**Protein abundance in Xanthomonas oryzae pv. oryzae KACC10331 cells in broth culture, with and without rice leaf extract (1 to 256 of 2051)**

Xanthomonas oryzae pv. oryzae is the bacterium that causes bacterial blight of rice. Cells were grown to mid-exponential phase in nutrient broth, and some cultures received ground leaf tissue from a susceptible rice cultivar to mimic first contact with wounded leaves. Cultures were sampled from 0 to 120 minutes, and the leaf material was filtered away before the bacteria were collected. This page pools treated and untreated cultures across all time points.

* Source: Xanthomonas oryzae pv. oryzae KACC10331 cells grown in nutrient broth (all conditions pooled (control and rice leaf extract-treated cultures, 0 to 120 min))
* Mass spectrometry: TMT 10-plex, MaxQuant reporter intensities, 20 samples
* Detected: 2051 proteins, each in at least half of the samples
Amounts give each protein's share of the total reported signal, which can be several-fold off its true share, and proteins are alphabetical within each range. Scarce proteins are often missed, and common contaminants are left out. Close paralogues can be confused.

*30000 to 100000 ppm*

| gene | accession | description |
| --- | --- | --- |
| groEL | Q5GUT1 | Chaperonin GroEL |
| tuf1 | Q5GWR8 | Elongation factor Tu |

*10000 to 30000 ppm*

| gene | accession | name |
| --- | --- | --- |
| cspA | Q5GZ96 | CSD_1 domain-containing protein |
| dnaK | Q5H186 | Chaperone protein DnaK |
| groS | Q5GUT0 | 10 kDa chaperonin |
| oar | Q5GXJ7 | Oar protein |
| rplB | Q5GWT7 | Large ribosomal subunit protein uL2 |
| rplL | Q5GWS5 | Large ribosomal subunit protein bL12 |
| rpsO | Q5GXV2 | Small ribosomal subunit protein uS15 |

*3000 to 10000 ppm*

| gene | protein id | protein name |
| --- | --- | --- |
| aceE | Q5GUX1 | Pyruvate dehydrogenase |
| argS | Q5H5M2 | Arginine--tRNA ligase |
| bamB | Q5GZT7 | Outer membrane protein assembly factor BamB |
| bfeA | Q5H2G3 | Ferric enterobactin receptor |
| bpH1 | Q5H6V8 | Histone H1 |
| BtuB | Q5H1W2 | Outer membrane cobalamin receptor protein |
| dksA | Q5GZD5 | RNA polymerase-binding transcription factor DksA |
| FepA | Q5GUH3 | Outer membrane receptor for ferrienterochelin and colicins |
| fkpA | Q5H152 | Peptidylprolyl isomerase |
| gapA | Q5H3L4 | Glyceraldehyde-3-phosphate dehydrogenase |
| glyA | Q5GW07 | Serine hydroxymethyltransferase |
| gpmA | Q5H2V7 | 2,3-bisphosphoglycerate-dependent phosphoglycerate mutase |
| hcp | Q5GX38 | Uncharacterized protein |
| Hns | Q5H4Q8 | HNS domain-containing protein |
| htpG | Q5GZV7 | Chaperone protein HtpG |
| icd | Q5GV52 | Isocitrate dehydrogenase |
| infB | Q5GXU9 | Translation initiation factor IF-2 |
| iroN | Q5H1Y3 | TonB-dependent receptor |
| odhA | Q5H173 | Transket_pyr domain-containing protein |
| oma | Q5H1E9 | Outer membrane protein assembly factor BamA |
| ompP6 | Q5H298 | Peptidoglycan-associated protein |
| ppsA | Q5H0Q6 | Phosphoenolpyruvate synthase |
| pykA | Q5GXA4 | Pyruvate kinase |
| rne | Q5GY94 | Ribonuclease E |
| rplQ | Q5GWW0 | Large ribosomal subunit protein bL17 |
| rpmF | Q05I49 | Large ribosomal subunit protein bL32 |
| rpoB | Q5GWS6 | DNA-directed RNA polymerase subunit beta |
| rpoC | Q8KTH8 | DNA-directed RNA polymerase subunit beta' |
| rpsA | Q5H0T7 | 30S ribosomal protein S1 |
| rpsB | Q5H1E0 | Small ribosomal subunit protein uS2 |
| rpsC | Q5GWU0 | Small ribosomal subunit protein uS3 |
| rpsS | Q5GWT8 | Small ribosomal subunit protein uS19 |
| rpsU | Q05I90 | Small ribosomal subunit protein bS21 |
| secA | Q5GW49 | Protein translocase subunit SecA |
| sucB | Q5H174 | Dihydrolipoyllysine-residue succinyltransferase component of 2-oxoglutarate dehydrogenase complex |
| surA | Q5GWC1 | Chaperone SurA |
| tsf | Q5H1E1 | Elongation factor Ts |
| typA | Q5H494 | Tr-type G domain-containing protein |
| ugd | Q5H151 | UDP-glucose 6-dehydrogenase |
| XOO0007 | Q5H709 | TPR_REGION domain-containing protein |
| XOO0060 | Q5H6V6 | DUF883 domain-containing protein |
| XOO1516 | Q5H2Q1 | Rick_17kDa_Anti domain-containing protein |
| XOO3482 | Q5GX35 | TPR_REGION domain-containing protein |
| XOO3526 | Q5GWZ1 | Polyketide cyclase |
| XOO4266 | Q5GUV3 | YceI domain-containing protein |
| XOO4530 | Q5GU39 | Predicted methyltransferase |
| XOO4825 | Q05HY1 | Uncharacterized protein |

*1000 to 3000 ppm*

| gene | accession | description |
| --- | --- | --- |
| accA | Q5H1F6 | Acetyl-coenzyme A carboxylase carboxyl transferase subunit alpha |
| accC | Q5H5G0 | Biotin carboxylase |
| accD | Q5GUJ1 | Acyl-CoA carboxyltransferase beta chain |
| acdA | Q5GUJ0 | Acyl-CoA dehydrogenase |
| acnB | Q5GYV5 | Aconitate hydratase B |
| acrA | Q5GZ13 | HlyD_D23 domain-containing protein |
| acyII | Q5H1C4 | Penicillin acylase II |
| alaS | Q5GYM8 | Alanine--tRNA ligase |
| ArgD | Q5GZY0 | Ornithine/acetylornithine aminotransferase |
| atpA | Q5H4Y6 | ATP synthase subunit alpha |
| atpC | Q5H4Y3 | ATP synthase epsilon chain |
| atpF | Q5H4Y8 | ATP synthase subunit b |
| atpG | Q5H4Y5 | ATP synthase gamma chain |
| BglX | Q5H1Y8 | PA14 domain-containing protein |
| CaiA | Q5H198 | Acyl-CoA dehydrogenases |
| carB | Q5GYT0 | Carbamoyl-phosphate synthase large chain |
| catB | Q5H5U9 | Catalase |
| cbpA | Q5H4F7 | J domain-containing protein |
| CcmA | Q5H1N9 | Integral membrane protein CcmA involved in cell shape determination |
| cheA | Q5GZJ3 | Chemotaxis related protein |
| CirA | Q5H6B6 | TonB_dep_Rec domain-containing protein |
| clpB | Q5H380 | Chaperone protein ClpB |
| clpX | Q5H433 | ATP-dependent Clp protease ATP-binding subunit ClpX |
| comL | Q5H2H1 | Outer membrane protein assembly factor BamD |
| ctp | Q5GTY3 | PDZ domain-containing protein |
| DAP2 | Q5GUJ3 | Peptidase_S9 domain-containing protein |
| dapD | Q5H1D2 | 2,3,4,5-tetrahydropyridine-2,6-dicarboxylate N-succinyltransferase |
| dcp | Q5H622 | Peptidase_M3 domain-containing protein |
| deaD | Q5H2L7 | ATP-dependent RNA helicase DeaD |
| DedD | Q5GWI9 | SPOR domain-containing protein |
| dnaN | Q5H714 | Beta sliding clamp |
| efP | Q5GZB2 | Elongation factor P |
| eno | Q5GYK4 | Enolase |
| exbB | Q5H707 | MotA_ExbB domain-containing protein |
| exbD2 | Q5H705 | Biopolymer transport ExbD2 protein |
| fabV | Q5H6Y9 | Enoyl-[acyl-carrier-protein] reductase |
| fadB | Q5GZT0 | 3-hydroxyacyl-CoA dehydrogenase |
| ffh | Q5H396 | Signal recognition particle protein |
| FimV | Q5GXQ9 | Tfp pilus assembly protein FimV |
| fliA | I1SB39 | RNA polymerase sigma factor FliA |
| fliC | Q5GZN6 | Flagellin |
| fliL | Q5GZL0 | Flagellar protein FliL |
| frr | Q5H1E4 | Ribosome-recycling factor |
| ftsX | Q5GUS0 | Cell division protein FtsX |
| fusA | Q5GWS9 | Elongation factor G |
| fyuA | Q5H3W8 | TonB-dependent receptor |
| galU | Q5H0T1 | UTP--glucose-1-phosphate uridylyltransferase |
| glnA | Q5GU81 | Glutamine synthetase |
| gltA | Q5H3R3 | Citrate synthase |
| glyS | Q5GUH1 | Glycine--tRNA ligase beta subunit |
| guaB | Q5H0S3 | Inosine-5-monophosphate dehydrogenase |
| gyrA | Q5H061 | DNA gyrase subunit A |
| gyrB | Q5H712 | DNA gyrase subunit B |
| hflB | Q5GYL8 | ATP-dependent zinc metalloprotease FtsH |
| hflC | Q5H4F4 | Protein HflC |
| hflK | Q5H4F5 | Protein HflK |
| hup | Q5H303 | Histone-like protein |
| ilvC | Q5H4C1 | Ketol-acid reductoisomerase (NADP(+)) |
| leuB | Q5H4C7 | 3-isopropylmalate dehydrogenase |
| leuC | Q5H4D1 | 3-isopropylmalate dehydratase large subunit |
| leuS | Q5GXI8 | Leucine--tRNA ligase |
| lon | Q5H432 | Lon protease |
| lysA | Q5H2Y4 | ACT domain-containing protein |
| maeB | Q5H3U9 | NADP-dependent malic enzyme |
| metK | Q5GW76 | S-adenosylmethionine synthase |
| MhpD | Q5GU33 | FAA_hydrolase domain-containing protein |
| mucD | Q5H1R6 | Periplasmic serine endoprotease DegP-like |
| ndk | Q5GZT2 | Nucleoside diphosphate kinase |
| nonF | Q5H3X0 | DJ-1_PfpI domain-containing protein |
| NosD | Q5H1C6 | CASH domain-containing protein |
| nrdA | Q5H5P2 | Ribonucleoside-diphosphate reductase |
| nrdB | Q5H5P1 | Ribonucleoside-diphosphate reductase subunit beta |
| nuoG | Q5GXT8 | NADH-quinone oxidoreductase |
| ohr | Q5GUB3 | Organic hydroperoxide resistance protein |
| OmpA | Q5H2P0 | OmpA-like domain-containing protein |
| ompP1 | Q5GTY7 | Outer membrane protein |
| oprO | Q5H3V1 | Polyphosphate-selective porin O |
| pcm | Q5H4D9 | L-isoaspartate protein carboxylmethyltransferase |
| pepA | Q5H4N2 | Probable cytosol aminopeptidase |
| PepO | Q5GXN6 | Metallopeptidase |
| petB | Q5GZ56 | Cytochrome b |
| pgmA | Q5GWI7 | Phosphoglycerate mutase |
| pheA | Q5H080 | Prephenate dehydratase |
| pilC | Q5H2I2 | Fimbrial assembly protein |
| pilJ | Q5H218 | Pilus biogenesis protein |
| pilO | Q5H3Q8 | Fimbrial assembly membrane protein |
| pilQ | Q5H3Q6 | STN domain-containing protein |
| PleD | Q5H6Q5 | GGDEF domain-containing protein |
| pnp | Q5GXV3 | Polyribonucleotide nucleotidyltransferase |
| ppa | Q5H4B5 | Inorganic pyrophosphatase |
| ppiD | Q5H430 | Peptidylprolyl isomerase |
| PqqL | Q5GVJ7 | Zinc protease |
| prfB | Q5GYU4 | Peptide chain release factor 2 |
| proS | Q5H4Q7 | Proline--tRNA ligase |
| PspA | Q5H3H0 | Phage shock protein A (IM30), suppresses sigma54-dependent transcription |
| ptrB | Q5GVM0 | Protease II oligopeptidase B |
| purA | Q5H4F2 | Adenylosuccinate synthetase |
| pyrB | Q5H2Z0 | Aspartate carbamoyltransferase catalytic subunit |
| pyrG | Q5GYK0 | CTP synthase |
| rpfA | Q5GYV2 | Aconitate hydratase |
| rplA | Q5GWS3 | Large ribosomal subunit protein uL1 |
| rplC | Q5GWT3 | Large ribosomal subunit protein uL3 |
| rplI | Q5H053 | Large ribosomal subunit protein bL9 |
| rplK | Q5GWS1 | Large ribosomal subunit protein uL11 |
| rplO | Q5GWV4 | Large ribosomal subunit protein uL15 |
| rplP | Q5GWU1 | Large ribosomal subunit protein uL16 |
| rplR | Q5GWV0 | Large ribosomal subunit protein uL18 |
| rplU | Q5H2E7 | Large ribosomal subunit protein bL21 |
| rplX | Q5GWU6 | Large ribosomal subunit protein uL24 |
| rpmE2 | Q5H3R4 | Large ribosomal subunit protein bL31B |
| rpoA | Q5GWV9 | DNA-directed RNA polymerase subunit alpha |
| rpoD | Q5H5B8 | RNA polymerase sigma factor RpoD |
| rpsD | Q5GWV8 | Small ribosomal subunit protein uS4 |
| rpsE | Q5GWV1 | Small ribosomal subunit protein uS5 |
| rpsG | Q05HS6 | Small ribosomal subunit protein uS7 |
| rpsH | Q05HS7 | Small ribosomal subunit protein uS8 |
| rpsI | Q5GV67 | Small ribosomal subunit protein uS9 |
| rpsK | Q5GWV7 | 30S ribosomal protein S11 |
| rpsL | Q5GWS8 | Small ribosomal subunit protein uS12 |
| rpsM | Q5GWV6 | Small ribosomal subunit protein uS13 |
| rpsN | Q5GWU8 | Small ribosomal subunit protein uS14 |
| RsuA | Q5H0V6 | Pseudouridine synthase |
| sdhB | Q5H0G0 | Succinate dehydrogenase iron-sulfur subunit |
| slp | Q5H3Z9 | Outer membrane protein Slp |
| smc | Q5H054 | Chromosome partition protein Smc |
| srpA | Q5H5R9 | Catalase-related peroxidase |
| tatA | Q5GUG1 | Sec-independent protein translocase protein TatA |
| tex | Q5H0P2 | S1 motif domain-containing protein |
| thrS | Q5GXY0 | Threonine--tRNA ligase |
| tig | Q5H435 | Trigger factor |
| tktA | Q5H3P1 | Transketolase |
| tlpC | Q5H0R3 | Methyl-accepting chemotaxis protein |
| tolC | I1SB47 | TolC protein |
| TonB | Q5H5X6 | Protein TonB |
| topA | Q5H5D7 | DNA topoisomerase 1 |
| tyrB | Q5H700 | Aminotransferase |
| ucpA | Q5GU32 | Oxidoreductase |
| uptC | Q5H4U3 | T2SP_E domain-containing protein |
| uvrA1 | Q5H2E8 | UvrABC system protein A |
| vacB | Q5H137 | Ribonuclease R |
| wxoC | Q5H4T5 | Glyco_trans_2-like domain-containing protein |
| XOO0050 | Q5H6W6 | Uncharacterized protein |
| XOO0538 | Q5H5H8 | ATPase_AAA_core domain-containing protein |
| XOO0660 | Q5H556 | Uncharacterized protein |
| XOO0869 | Q5H4J8 | Type I-C CRISPR-associated protein Cas7/Csd2 |
| XOO1534 | Q5H2N3 | Uncharacterized protein |
| XOO1633 | Q5H2D4 | PDZ domain-containing protein |
| XOO1659 | Q5H2A8 | Probable transcriptional regulatory protein XOO1659 |
| XOO1770 | Q5H1Z7 | Putative alpha-1,2-mannosidase |
| XOO1880 | Q5H1N7 | Lipoprotein |
| XOO2067 | Q5H150 | DUF2058 family protein |
| XOO2729 | Q5GZ88 | Polyhydroxyalkanoate synthesis repressor PhaR |
| XOO2802 | Q5GZ15 | GDH_N domain-containing protein |
| XOO2951 | Q5GYL6 | CRM domain-containing protein |
| XOO2972 | Q5GYJ5 | Carboxypeptidase-related protein |
| XOO3203 | Q5GXW4 | Predicted Rossmann fold nucleotide-binding protein |
| XOO3412 | Q5GXA5 | Fructose-bisphosphate aldolase |
| XOO3681 | Q5GWI6 | Dipeptidyl-peptidase |
| XOO4002 | Q5GVL7 | Prolyl oligopeptidase |
| XOO4073 | Q5GVE6 | Thioredoxin domain-containing protein |
| XOO4126 | Q5GV93 | GatB/YqeY domain-containing protein |
| XOO4199 | Q5GV20 | Outer membrane protein beta-barrel domain-containing protein |
| XOO4891 | Q05HT1 | Uncharacterized protein |
| xpsD | Q5H4L0 | General secretion pathway protein D |
| xylA1/xylA2 | Q5GYQ7 | Xylose isomerase 1 |
| yjjK | Q5GW04 | ABC transporter ATP-binding protein |
| yrbC | Q5H659 | Toluene tolerance protein |

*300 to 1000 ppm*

| symbol | accession | protein |
| --- | --- | --- |
| adk | Q5H4A4 | Adenylate kinase |
| aphB | Q5H674 | PHYTOCHROME_2 domain-containing protein |
| ComJ | Q5H2U3 | Ribosomal RNA large subunit methyltransferase J |
| fbp | Q5H701 | Fructose-1,6-bisphosphatase class 1 |
| gcvP | Q5GWX0 | Glycine dehydrogenase (decarboxylating) |
| glgY | Q5H6Q0 | Aamy domain-containing protein |
| gumK | Q5GXZ7 | Glucuronosyltransferase GumK |
| hutU | Q5H067 | Urocanate hydratase |
| Iap | Q5H5S7 | Peptidase |
| IcmF | Q5GX00 | Type VI secretion system membrane subunit TssM |
| ldp | Q5H175 | Dihydrolipoyl dehydrogenase |
| NlpA | Q5H501 | Lipoprotein |
| phoP | Q5H5U3 | Two-component system regulatory protein |
| phoU | Q5H001 | Phosphate regulon transcriptional regulator |
| PilF | Q5GWR1 | TPR_REGION domain-containing protein |
| pilN | Q5H3Q9 | Fimbrial assembly membrane protein |
| prpC | Q5H4H4 | Citrate synthase |
| ribD | Q5GW11 | Riboflavin biosynthesis protein RibD |
| rmlC | Q5H4S2 | dTDP-4-dehydrorhamnose 3,5-epimerase |
| rplF | Q5GWU9 | Large ribosomal subunit protein uL6 |
| RssA | Q5GU51 | PNPLA domain-containing protein |
| sahH | Q5GW69 | Adenosylhomocysteinase |
| scoF | Q5H1P7 | CSD_1 domain-containing protein |
| sdhA | I1SB40 | Succinate dehydrogenase flavoprotein subunit |
| sppA | Q5H5E3 | Protease 4 |
| trpE | Q5GVH0 | Anthranilate synthase component 1 |
| tsr | Q5GYW9 | Chemotaxis protein |
| XOO1139 | Q5H3S8 | Transcriptional antiterminator |
| XOO2072 | Q5H145 | N-acyl-D-glucosamine 2-epimerase |
| XOO2160 | Q5H0V7 | Secreted protein |
| XOO2178 | Q5H0T9 | Lipoprotein |
| XOO4409 | Q5GUG0 | Ysc84 domain-containing protein |
| XOO4595 | Q5GTX4 | ATP-binding protein |

The most abundant proteins are the chaperones GroEL, GroES and DnaK, elongation factor Tu, ribosomal proteins and RNA polymerase subunits, as expected for actively growing bacteria. Several TonB-dependent outer membrane receptors (BfeA, BtuB, IroN, FepA) also rank high, a receptor family that is unusually large in Xanthomonas and handles uptake of iron siderophores and other scarce nutrients. Values are each protein's share of the summed reporter intensity, not absolute amounts. The 20 samples are five time points of treated and untreated cultures from only two independent experiments.